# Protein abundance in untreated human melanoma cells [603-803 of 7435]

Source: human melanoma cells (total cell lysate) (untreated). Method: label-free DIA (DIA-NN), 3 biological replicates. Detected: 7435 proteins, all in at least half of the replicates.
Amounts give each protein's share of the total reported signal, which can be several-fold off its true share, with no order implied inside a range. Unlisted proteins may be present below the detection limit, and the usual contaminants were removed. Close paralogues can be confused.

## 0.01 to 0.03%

ABHD14B
ACADVL
ACAT2
ACO2
ACP1
ACSL4
ACTR1B/ACTR1A
ACY1
ADRM1
AHNAK
ALDH1A1
ALDH7A1
AMPD2
AP1B1
AP1M1
AP2S1
APMAP
APOD
ARPC5L
ASB6
ATP5F1A
ATP6V1B1/ATP6V1B2
ATXN2L
BAG6
BPNT1
BZW1
C1QBP
CANX
CAPN1
CBR3
CDC42
CDV3
CMBL
CNN3
COPS4
CPNE3
CRTAP
CRYAB
CSNK2B
CSPG4
CTNNB1
DAZAP1
DBNL
DDOST
DDX39B
DDX6
DHX9
DLD
DNAJC7
DNMT1
DTYMK
DYNC1I2
EDC4
EEF1E1
EFTUD2
EIF3H
EIF3M
EIF4A3
EIF4G2
EIF5
EIF5B
EIF6
ELOB
ERAP1
ERO1A
ETFB
EWSR1
EZR
FAH
FAM117B
FAM98B
FARSA
FH
GALE
GDI1
GET3
GFM1
GLRX3
GOT1
GTF2I
GYG1
H1-4/H1-3/H1-2
H2AZ1/H2AZ2
HEXA
HMGCS1
HSD17B4
HSPBP1
ILF2
ILF3
IMPA1
IPO5
IST1
ISYNA1
LGALS3BP
LRRC47
LRRC59
LXN
LYPLA2
MAD2L1
MAT2B
MCM2
MCM4
MMP14
MSH6
MYO1B
MYO1C
NAA10
NAA20
NAE1
NCBP1
NIT2
NMT1
NONO
NPLOC4
NUCKS1
NUDCD1
NUDT21
NUMA1
PDCD10
PDCD6IP
PFAS
PFDN5
PGM2
PIP4K2C
PMM2
POLR2E
POLR2F
PPID
PPP1CB
PPT1
PRCP
PRKACA/PRKACB
PRKAR1A
PRMT5
PSMD4
PSMD6
PSME2
PSPC1
PTPA
PTPN11
PUF60
QDPR
RAD23A
RANBP2
RANGAP1
RBBP7
RBM12
RDX
RHEB
RHOA
RNMT
RNPEP
RPA1
RPA3
RPL28
RPL32
RPL35
RPL36A/RPL36AL
RPL9
RPS17
RPS28
RRM1
RTRAF
SBDS
SEPTIN11
SF1
SF3A1
SF3A3
SGTA
SH3BGRL
SH3BGRL3
SLFN5
SNRPF
SNX3
SRRT
STAT1
STXBP1
SUB1
TCEA1
TCOF1
TIMM13
TIPRL
TNPO1
TPD52L2
TPMT
TPP1
TRIM2
TTLL12
TUBG1/TUBG2
TUT4
U2AF1
UBA6
UBE2K
UBE2L3
UBLCP1
UGDH
USP7
VPS26A
WDR77
YBX1
YWHAH